**Homo sapiens ACADM – Medium-chain specific acyl-CoA dehydrogenase, mitochondrial (entries 1 to 276 of 1107)**

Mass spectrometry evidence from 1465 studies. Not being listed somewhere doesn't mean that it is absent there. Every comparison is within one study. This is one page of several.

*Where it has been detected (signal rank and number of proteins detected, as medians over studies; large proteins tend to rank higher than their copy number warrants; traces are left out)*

left atrium | no. 78 of 5300 (1 study)
left ventricle | no. 82 of 5000 (5 studies, 57 to 130)
left ventricle myocardium | no. 70 of 2700 (3 studies, 69 to 130)
right atrium | no. 98 of 5200 (2 studies, 93 to 100)
kidney | no. 78 of 2700 (10 studies, middle half 55 to 100)
primary hepatocytes | no. 110 of 4900 (3 studies, 97 to 320)
occipital artery | no. 100 of 4200 (1 study)
kidney tubules | no. 110 of 5000 (1 study)
kidney cortex | no. 110 of 4600 (2 studies, 41 to 180)
pancreatic stroma | no. 73 of 2000 (1 study)
heart left ventricle | no. 110 of 3100 (5 studies, 55 to 170)
interventricular septum | no. 140 of 5400 (1 study)
myocardium | no. 110 of 2800 (1 study)
hepatocytes | no. 130 of 3500 (7 studies, 120 to 230)
kidney tubulointerstitium | no. 180 of 6800 (1 study)
germinal vesicle oocytes | no. 180 of 6000 (1 study)
prostate tumor orthograft (Homo sapiens with Mus musculus) | no. 130 of 3000 (1 study)
heart | no. 110 of 2400 (6 studies, 50 to 190)
right ventricle myocardium | no. 120 of 2600 (1 study)
jejunal enterocytes | no. 200 of 6200 (1 study)
RERF-LC-KJ cells | no. 150 of 3300 (1 study)
liver spheroids | no. 160 of 3700 (2 studies)
temporal artery | no. 180 of 4200 (1 study)
tumor-associated macrophages | no. 190 of 4700 (2 studies, 180 to 200)
liver | no. 200 of 4700 (21 studies, middle half 160 to 260)
2-cell embryo | no. 230 of 6100 (1 study)
pheochromocytoma cells | no. 180 of 3600 (1 study)
RC-K8 cells | no. 280 of 7800 (1 study)
OCI-Ly1 cells | no. 280 of 7900 (1 study)
Flp-In T-REx 293 cells | no. 290 of 8300 (1 study)
cultured adipocytes | no. 260 of 6000 (1 study)
KURAMOCHI cells | no. 240 of 5100 (1 study)
HEK293T cells (Homo sapiens with Severe acute respiratory syndrome coronavirus 2) | no. 240 of 5200 (1 study)
hepatocyte spheroids | no. 190 of 3200 (3 studies, 110 to 200)
KM12C cells | no. 280 of 6800 (1 study)
iPSC-derived macrophages | no. 250 of 4500 (4 studies, 120 to 320)
colon goblet cells | no. 300 of 6800 (1 study)
tubulointerstitium | no. 140 of 1300 (1 study)
adrenal gland | no. 300 of 6300 (3 studies, 180 to 690)
RH36 cells | no. 250 of 4300 (1 study)
SK-MEL-28 cells | no. 330 of 7000 (2 studies, 250 to 400)
PSN1 cells | no. 380 of 8900 (1 study)
chronic lymphocytic leukemia cells | no. 250 of 3800 (3 studies, 210 to 250)
oocytes | no. 180 of 1900 (1 study)
OVSAHO cells | no. 290 of 5000 (1 study)
bone marrow plasma cells | no. 290 of 4900 (2 studies, 220 to 360)
exocrine pancreas | no. 330 of 5800 (2 studies, 310 to 350)
left atrial appendage | no. 200 of 2200 (1 study)
HEL92.1.7 cells | no. 340 of 5800 (1 study)
SW1463 cells | no. 410 of 8600 (1 study)
sperm | no. 230 of 2600 (9 studies, middle half 200 to 350)
medulloblastoma tumor | no. 410 of 8300 (1 study)
induced hepatocytes | no. 350 of 5900 (1 study)
acute myeloid leukemia cells | no. 300 of 4300 (1 study)
right atrial appendage | no. 290 of 3900 (1 study)
differentiated neurons | no. 270 of 3200 (1 study)
skeletal muscle | no. 220 of 2100 (17 studies, middle half 190 to 280)
proximal tubular epithelial cells | no. 380 of 6400 (1 study)
B-ALL cells | no. 210 of 1800 (1 study)
OCI-AML3 cells | no. 320 of 4300 (3 studies, 320 to 800)
MDA-MB-415 cells | no. 310 of 4000 (1 study)
VL-17A cells | no. 390 of 6100 (1 study)
blastocyst | no. 380 of 5800 (1 study)
CaOV3 cells | no. 350 of 5000 (1 study)
LUHMES cells | no. 340 of 4700 (2 studies, 240 to 450)
MEG-01 cells | no. 430 of 7300 (2 studies, 170 to 690)
skeletal muscle fibers | no. 240 of 2200 (7 studies, 100 to 360)
cardiac microtissue | no. 290 of 3300 (1 study)
MD55A3 cells | no. 450 of 7700 (1 study)
AML blasts | no. 400 of 5800 (2 studies, 240 to 550)
lymphoma cell lines | no. 500 of 9100 (1 study)
Ramos cells | no. 350 of 4500 (5 studies, 160 to 580)
pancreatic cancer cells | no. 430 of 6300 (3 studies, 97 to 1600)
OMM2.3 cells | no. 310 of 3300 (1 study)
HepaRG cells | no. 260 of 2200 (3 studies, 190 to 270)
prostate cancer organoids | no. 460 of 7100 (1 study)
NCI-H660 cells | no. 530 of 9500 (1 study)
THP-1 macrophages (Homo sapiens with Vaccinia virus) | no. 470 of 7200 (1 study)
BT12 cells | no. 270 of 2400 (1 study)
KM12SM cells | no. 450 of 6700 (1 study)
thoracic aorta | no. 460 of 6800 (1 study)
SaOS-2 cells | no. 470 of 7000 (1 study)
skin tumor | no. 460 of 6500 (1 study)
iPSC-derived microglia | no. 400 of 4800 (4 studies, 170 to 500)
small intestine epithelium | no. 170 of 890 (1 study)
cardiac organoids | no. 420 of 5200 (2 studies, 340 to 510)
PL-21 cells | no. 440 of 5700 (1 study)
adipocytes | no. 360 of 3700 (2 studies, 320 to 400)
soleus muscle | no. 400 of 4700 (2 studies, 100 to 700)
NCI-H929 cells | no. 550 of 8500 (1 study)
colorectal adenoma | no. 430 of 5200 (2 studies, 380 to 490)
Merkel cell carcinoma xenograft tumor (Homo sapiens with Mus musculus) | no. 620 of 11000 (1 study)
JHOC-5 cells | no. 510 of 6900 (2 studies, 410 to 600)
SD-1 cells | no. 460 of 5700 (1 study)
medulloblastoma | no. 540 of 7700 (2 studies, 390 to 690)
N/TERT-1 keratinocytes | no. 510 of 6900 (1 study)
RS4;11 cells | no. 470 of 5800 (1 study)
peripheral blood leukemia cells | no. 470 of 5600 (3 studies, 360 to 580)
jejunal mucosa | no. 500 of 6400 (1 study)
embryoid bodies | no. 530 of 7200 (1 study)
iPSC-derived neuronal cells | no. 550 of 7600 (1 study)
peripheral blood mononuclear cells | no. 480 of 5900 (5 studies, 180 to 920)
iPSC-derived cardiomyocytes | no. 430 of 4600 (8 studies, middle half 340 to 630)
leukemic stem/progenitor cells | no. 570 of 7800 (1 study)
QH cells | no. 380 of 3500 (1 study)
WM239A cells | no. 550 of 7200 (1 study)
peripheral blood AML blasts | no. 480 of 5500 (1 study)
LNCaP AI cells | no. 540 of 6700 (1 study)
osteosarcoma cells | no. 560 of 7100 (1 study)
HMy2.C1R cells | no. 590 of 7700 (1 study)
T-ALL cells | no. 470 of 4800 (2 studies, 220 to 710)
H441 cells | no. 590 of 7600 (3 studies, 360 to 700)
mobilized peripheral blood CD34+ cells | no. 620 of 8300 (1 study)
mammary xenograft tumor (Homo sapiens with Mus musculus) | no. 610 of 8100 (1 study)
KYSE-270 cells | no. 620 of 8300 (1 study)
THP-1 macrophages | no. 390 of 3200 (11 studies, middle half 200 to 470)
induced neurons | no. 530 of 5900 (5 studies, 350 to 1000)
451Lu cells | no. 440 of 4000 (1 study)
choroid plexus organoids | no. 550 of 6300 (1 study)
microglia | no. 590 of 7200 (1 study)
THP-1 cells | no. 460 of 4400 (20 studies, middle half 380 to 580)
AML cells | no. 540 of 5800 (4 studies, 240 to 850)
RMG-1 cells | no. 360 of 2500 (1 study)
HepG2 cells | no. 550 of 6000 (20 studies, middle half 420 to 1100)
SKM-1 cells | no. 550 of 6000 (1 study)
neural stem cells | no. 650 of 8400 (2 studies, 490 to 810)
anterior lens capsule | no. 530 of 5500 (1 study)
Huh7 cells (Homo sapiens with Severe acute respiratory syndrome coronavirus 2) | no. 550 of 5900 (2 studies, 500 to 590)
ovarian clear cell carcinoma cells | no. 560 of 6100 (1 study)
muscle-tendon tissue | no. 390 of 3000 (1 study)
iPSC-derived neurons | no. 590 of 6800 (6 studies, 260 to 1800)
prostate cancer cells | no. 610 of 7100 (3 studies, 440 to 720)
Burkitt lymphoma tumor | no. 500 of 4900 (1 study)
iris | no. 380 of 2800 (1 study)
SW1710 cells | no. 370 of 2500 (1 study)
MNT-1 cells | no. 560 of 5800 (2 studies, 450 to 660)
HEK293 Flp-In cells | no. 680 of 8400 (1 study)
LOUCY cells | no. 450 of 3600 (1 study)
differentiated neural progenitor cells | no. 580 of 5900 (1 study)
PEO1 cells | no. 590 of 6300 (1 study)
22Rv1 cells | no. 530 of 5100 (9 studies, middle half 520 to 970)
MM6 cells | no. 580 of 5900 (1 study)
liver metastasis | no. 630 of 7000 (1 study)
transplanted colon organoids | no. 520 of 4700 (1 study)
B cells | no. 410 of 2900 (3 studies, 340 to 880)
pancreatic islets | no. 520 of 4700 (3 studies, 330 to 1000)
CHLA-266 cells | no. 400 of 2700 (1 study)
lymphoblastoid cells | no. 460 of 3600 (2 studies, 440 to 490)
LNCaP cells | no. 550 of 5000 (8 studies, middle half 420 to 650)
iPSC-derived neural cells | no. 710 of 8300 (1 study)
MCF10A cells | no. 530 of 4500 (10 studies, middle half 460 to 790)
Mono-Mac-6 cells | no. 620 of 6000 (1 study)
skin-derived mast cells | no. 510 of 4100 (1 study)
HEL cells | no. 600 of 5500 (1 study)
RT-112 cells | no. 410 of 2600 (1 study)
lung adenocarcinoma cells | no. 680 of 7100 (2 studies, 550 to 820)
KCNR cells | no. 760 of 8700 (1 study)
293T cells (Homo sapiens with Severe acute respiratory syndrome coronavirus 2) | no. 700 of 7600 (1 study)
KM12L4a cells | no. 610 of 5600 (1 study)
H4 neuroglioma cells | no. 480 of 3500 (1 study)
SEM cells | no. 730 of 8100 (1 study)
THP-1 cells (Homo sapiens with Semliki Forest virus) | no. 570 of 4900 (1 study)
type 1 skeletal muscle fibers | no. 350 of 1900 (1 study)
HFFF2 cells (Homo sapiens with Human betaherpesvirus 5) | no. 680 of 6800 (1 study)
143B cells | no. 550 of 4500 (1 study)
K562 cells | no. 630 of 5900 (24 studies, middle half 380 to 960)
U1 cells (Homo sapiens with Human immunodeficiency virus 1) | no. 660 of 6400 (1 study)
HepAD38 cells | no. 550 of 4400 (1 study)
nasal epithelium ALI culture | no. 550 of 4300 (1 study)
EGI-1 cells | no. 640 of 5800 (1 study)
A2780 cells | no. 660 of 6100 (4 studies, 480 to 790)
brown adipocytes | no. 460 of 3100 (1 study)
BT-20 cells | no. 650 of 6000 (2 studies, 500 to 810)
PEER cells | no. 490 of 3400 (1 study)
patient-derived glioblastoma cells | no. 540 of 4100 (1 study)
MM.1S cells | no. 630 of 5600 (8 studies, middle half 440 to 850)
nasal epithelium ALI culture (Homo sapiens with Severe acute respiratory syndrome coronavirus 2) | no. 560 of 4300 (1 study)
GP2d cells | no. 670 of 6200 (1 study)
cancer cell lines | no. 710 of 6900 (2 studies, 690 to 730)
bladder cancer cell lines | no. 600 of 4900 (1 study)
SK-MEL-2 cells | no. 700 of 6600 (1 study)
SU.86.86 cells | no. 770 of 7900 (1 study)
1411H cells | no. 400 of 2100 (1 study)
HBLAK cells | no. 430 of 2400 (1 study)
UPMM3 cells | no. 500 of 3200 (1 study)
CD34+ hematopoietic stem/progenitor cells | no. 730 of 7000 (1 study)
CD4+ CAR-T cells | no. 630 of 5100 (1 study)
CD4+ T cells | no. 640 of 5200 (4 studies, 410 to 930)
Jurkat cells | no. 670 of 5600 (19 studies, middle half 550 to 880)
giant cell tumor of bone cells | no. 750 of 7000 (1 study)
RD cells | no. 800 of 7700 (2 studies, 570 to 1000)
Huh7 cells | no. 780 of 7300 (10 studies, middle half 550 to 1300)
THP-1 cells (Homo sapiens with Mycobacterium marinum) | no. 500 of 3100 (1 study)
peripheral blood leukocytes | no. 590 of 4100 (1 study)
thymus | no. 510 of 3100 (1 study)
monocytes | no. 500 of 2900 (4 studies, 86 to 640)
imBMEP-A cells | no. 550 of 3500 (1 study)
KMS-34 cells | no. 630 of 4700 (1 study)
OPM-2 cells | no. 840 of 8100 (1 study)
coronary artery | no. 280 of 880 (1 study)
neuroepithelial stem cells | no. 530 of 3200 (1 study)
C1R cells | no. 440 of 2200 (1 study)
Panc-1 cells | no. 680 of 5300 (9 studies, middle half 580 to 920)
NALM-6 cells | no. 840 of 8100 (1 study)
bone marrow | no. 580 of 3800 (2 studies, 540 to 620)
bone marrow leukemic blasts | no. 440 of 2200 (1 study)
retinal pigment epithelium | no. 790 of 7100 (1 study)
duodenum | no. 340 of 1300 (2 studies, 210 to 480)
Huh7 cells (Homo sapiens with MERS coronavirus) | no. 780 of 6900 (1 study)
CD8+ CAR-T cells | no. 750 of 6400 (1 study)
naive B cells | no. 540 of 3300 (2 studies, 440 to 640)
BT-549 cells | no. 730 of 5900 (4 studies, 400 to 1100)
C3A cells | no. 560 of 3400 (1 study)
MV4-11 cells | no. 760 of 6300 (6 studies, 510 to 1300)
iPSC-derived podocytes | no. 560 of 3400 (1 study)
Hep3B2.1-7 cells | no. 780 of 6600 (1 study)
nasal mucosa | no. 600 of 4000 (1 study)
HEK293T cells | no. 690 of 5100 (48 studies, middle half 490 to 910)
ileum | no. 580 of 3500 (1 study)
iPSC-derived dopaminergic neurons | no. 910 of 8800 (1 study)
stem cell-derived cerebral organoids | no. 730 of 5600 (1 study)
HaCaT cells (Homo sapiens with Human alphaherpesvirus 1) | no. 750 of 5800 (1 study)
mammary epithelial and breast cancer cell lines | no. 640 of 4300 (1 study)
monocytes (Homo sapiens with Zika virus) | no. 530 of 2800 (1 study)
synovial membrane | no. 840 of 7000 (1 study)
iPSC-derived retinal pigment epithelium | no. 870 of 7600 (1 study)
OCI cells | no. 540 of 2900 (1 study)
honeycomb cyst airway | no. 600 of 3500 (1 study)
SF188 cells | no. 530 of 2800 (1 study)
type 2 skeletal muscle fibers | no. 440 of 1900 (1 study)
umbilical cord blood | no. 470 of 2200 (1 study)
endothelial colony forming cells | no. 920 of 8300 (1 study)
CHME3 cells | no. 620 of 3800 (1 study)
granulosa cells | no. 640 of 4000 (4 studies, 390 to 1200)
intermediate monocytes | no. 650 of 4100 (1 study)
MDA-MB-231-LM2 cells | no. 770 of 5600 (1 study)
293T cells | no. 760 of 5400 (2 studies, 670 to 840)
92-1 cells | no. 560 of 2900 (1 study)
metastatic pancreatic ductal adenocarcinoma tumor | no. 870 of 7000 (1 study)
pancreas | no. 530 of 2600 (7 studies, 87 to 1300)
iPSC-derived astrocytes | no. 860 of 6800 (4 studies, 480 to 1600)
SW620 cells | no. 850 of 6500 (5 studies, 490 to 880)
ML-2 cells | no. 800 of 5800 (1 study)
platelets | no. 610 of 3300 (6 studies, 570 to 1400)
SH-SY5Y cells | no. 890 of 7100 (15 studies, middle half 780 to 1100)
liver microtissues | no. 380 of 1300 (1 study)
cultured cancer cells | no. 970 of 8300 (1 study)
myospheres | no. 530 of 2500 (1 study)
H1299 cells | no. 910 of 7300 (3 studies, 840 to 1100)
colon organoids | no. 780 of 5400 (2 studies, 750 to 810)
SET-2 cells | no. 820 of 5900 (1 study)
OCI-AML5 cells | no. 820 of 5900 (1 study)
glomeruli | no. 660 of 3800 (2 studies, 290 to 1000)
CD4+CCR6+ T cells | no. 750 of 5000 (1 study)
HK-2 cells | no. 730 of 4600 (2 studies, 720 to 740)
LS174T cells | no. 740 of 4700 (2 studies, 240 to 1200)
LS180 cells | no. 1100 of 11000 (1 study)
breast | no. 550 of 2600 (5 studies, 530 to 1500)
SNU-387 cells | no. 860 of 6300 (2 studies, 840 to 870)
Ishikawa cells | no. 790 of 5400 (2 studies, 550 to 1000)
glioblastoma stem cells | no. 590 of 2900 (2 studies, 430 to 740)
skin organoid epidermis | no. 910 of 7100 (1 study)
ME-1 cells | no. 820 of 5800 (1 study)
JeKo-1 cells | no. 810 of 5500 (1 study)
valve interstitial cells | no. 960 of 7600 (1 study)
HFFF-TERT fibroblasts (Homo sapiens with Human betaherpesvirus 5) | no. 920 of 7000 (2 studies, 750 to 1100)
LP-1 cells | no. 990 of 8100 (1 study)
colorectal cancer organoids | no. 750 of 4600 (4 studies, 640 to 1400)
CD34+ bone marrow cells | no. 710 of 4100 (1 study)
DAOY cells | no. 850 of 5900 (2 studies, 740 to 970)
EA.hy926 cells | no. 990 of 7900 (2 studies, 650 to 1300)
MFM223 and MDA-MB-231 cells | no. 930 of 6900 (1 study)
HEK293A cells | no. 740 of 4400 (1 study)
Caco-2 cells | no. 780 of 4900 (6 studies, 270 to 1800)
VM-Cub-1 cells | no. 550 of 2400 (1 study)
patient-derived tumoroids | no. 910 of 6600 (1 study)